**L-lactate dehydrogenase C chain (Ldhc), Mus musculus [P00342]**

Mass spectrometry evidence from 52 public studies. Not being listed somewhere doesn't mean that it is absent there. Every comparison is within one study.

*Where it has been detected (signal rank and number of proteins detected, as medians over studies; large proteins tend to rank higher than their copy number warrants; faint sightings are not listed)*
testis; #2 of 4800 (10 studies, middle half 1 to 12)
sperm; #2 of 4200 (3 studies, 1 to 2)
round spermatids; #4 of 6100 (2 studies, 3 to 6)
germinal vesicle oocytes; #99 of 3800 (2 studies, 88 to 110)
full-grown oocytes; #110 of 3200 (2 studies, 65 to 150)
Th17 cells; #120 of 3100 (1 study)
colon (Mus musculus with Citrobacter rodentium); #150 of 4700 (1 study)
2-cell embryo; #100 of 1800 (2 studies, 95 to 110)
1-cell embryo; #110 of 2000 (2 studies)
MII oocytes; #160 of 3800 (4 studies, 74 to 240)
late 2-cell embryo; #200 of 5200 (2 studies, 170 to 230)
late 1-cell embryo; #200 of 5200 (2 studies, 160 to 240)
metaphase II oocytes; #110 of 1600 (1 study)
8-cell embryo; #130 of 1900 (4 studies, 100 to 210)
4-cell embryo; #130 of 1700 (4 studies, 100 to 200)
oocytes; #160 of 2000 (6 studies, 110 to 240)
morula; #210 of 2400 (4 studies, 160 to 640)
oocytes and preimplantation embryos; #260 of 2600 (1 study)
mini-oocytes; #460 of 6000 (1 study)
spermatocytes; #780 of 7000 (1 study)
blastocyst; #780 of 4200 (5 studies, 250 to 2700)
rod photoreceptors; #520 of 1100 (1 study)
tendon; #1100 of 2300 (1 study)
epididymal white adipose tissue; #1600 of 4600 (2 studies, 250 to 3000)
cardiomyocytes; #2000 of 3500 (2 studies, 440 to 3600)
ovary; #3200 of 7900 (1 study)
cortical GFP-negative cells; #2600 of 4700 (1 study)
gonadal adipose tissue; #4200 of 6400 (1 study)
brain; #6000 of 9900 (1 study)

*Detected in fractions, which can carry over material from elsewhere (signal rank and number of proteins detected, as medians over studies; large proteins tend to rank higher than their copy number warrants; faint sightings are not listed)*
testis, 80S ribosomes; #32 of 1400 (1 study)
striatum, synaptosomes; #540 of 7800 (1 study)
testis, extracellular vesicles; #140 of 500 (1 study)
pachytene/diplotene/diakinesis spermatocytes, chromatin; #450 of 2000 (1 study)

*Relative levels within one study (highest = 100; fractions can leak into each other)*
germinal vesicle oocytes 100, metaphase II oocytes 91, 2-cell embryo 91, 1-cell embryo 87, down to blastocyst 29
4-cell embryo 100, morula 84, 8-cell embryo 82, late 2-cell embryo 80, down to blastocyst 24
kidney 100, brain 95, liver 31

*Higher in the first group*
mouse embryonic stem cells (E14TG2a) differentiated towards epiblast-like cells; 72 h of epiblast-like cell induction vs untreated: 2.4× (n=4)
oocytes isolated from mouse ovaries; postnatal day 5 vs day 2: 12× (n=6)
oocytes isolated from mouse ovaries; postnatal day 10 vs day 5: 2.4× (n=6)
oocytes isolated from mouse ovaries; postnatal day 15 vs day 10: 2.2× (n=6)
sorted male germ cells from mouse testis; zygotene vs leptotene spermatocytes: 2.6× (n=3)
sorted male germ cells from mouse testis; early diplotene vs late pachytene spermatocytes: 1.5× (n=3)

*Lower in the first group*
blastocysts from C57BL/6J female x PWK/PhJ male mice, cultured in vitro from 8-cell embryos vs full-grown oocytes of C57BL/6J female mice; blastocyst vs full-grown oocyte: 12× (n=2)
mouse embryonic stem cell-derived gastruloids; 120 h vs 0 h: quantified only in 0 h (n=3)
mouse embryonic stem cell-derived gastruloids; 96 h vs 0 h: 1.8× (n=3)
oocyte-like cells (mini-oocytes) induced in culture from mouse embryonic stem cells vs fully grown oocytes collected from ovaries of mice; 4F mini-oocytes (day 21) vs in vivo fully grown oocytes: 9.1× (n=3)
oocyte-like cells (mini-oocytes) induced in culture from mouse embryonic stem cells vs fully grown oocytes collected from ovaries of mice; 8F mini-oocytes (day 21) vs in vivo fully grown oocytes: 10× (n=3)
testis of 11-month-old male mice; human aromatase overexpression (AROM+) vs wild type: 2.7× (n=3)
testes of adult mice; Mov10l1 conditional knockout vs littermate control: 3.3× (n=5)
testis of six-week-old male C57 mice; NHWD870 (4 mg/kg, 3 weeks) vs untreated: 1.6× (n=3)

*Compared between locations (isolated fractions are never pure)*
Mus musculus; liver vs brain: 3.1× lower (n=2)